== Wipf2 (WAS/WASL interacting protein family, member 2), Rattus norvegicus ==

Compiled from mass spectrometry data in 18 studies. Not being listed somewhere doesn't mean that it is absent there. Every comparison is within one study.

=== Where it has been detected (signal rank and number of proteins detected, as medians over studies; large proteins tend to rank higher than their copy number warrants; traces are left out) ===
cerebellum molecular layer — no. 1200 of 5100 (1 study)
cerebellar white matter — no. 1400 of 4900 (1 study)
medial prefrontal cortex — no. 1900 of 4500 (1 study)
hippocampus — no. 2500 of 8000 (3 studies, 2400 to 3500)
frontal cortex — no. 2200 of 5800 (2 studies, 1800 to 2600)
heart primordium — no. 2900 of 7200 (1 study)
trigeminal ganglion — no. 2400 of 4800 (1 study)
submandibular gland — no. 2700 of 4700 (1 study)
primitive heart tube — no. 3500 of 7100 (1 study)
medial amygdala — no. 2900 of 4500 (1 study)
INS-1 cells — no. 3100 of 5000 (1 study)
spinal cord — no. 3600 of 6700 (2 studies, 3500 to 3700)
INS-1E cells — no. 4500 of 10000 (1 study)
neurointermediate lobe of pituitary — no. 3900 of 7400 (2 studies, 3800 to 4000)

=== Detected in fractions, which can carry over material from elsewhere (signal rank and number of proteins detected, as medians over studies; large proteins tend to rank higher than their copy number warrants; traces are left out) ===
INS-1E cells, cytoplasm — no. 1500 of 6800 (1 study)

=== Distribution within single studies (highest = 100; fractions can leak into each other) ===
fractions of INS-1E cells: cytoplasm 100, whole 16, membranes 2

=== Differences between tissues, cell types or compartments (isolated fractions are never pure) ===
Rattus norvegicus INS-1E cells | cytoplasm vs total lysate | 4.6x higher (n=3)
Rattus norvegicus INS-1E cells | membrane fraction vs total lysate | 10x lower (n=3)

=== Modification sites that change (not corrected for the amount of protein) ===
S235 phosphorylation (D3ZUD3): kidney of Wistar rats | cyclosporine A (3 days) vs saline vehicle | 1.6x higher (n=4)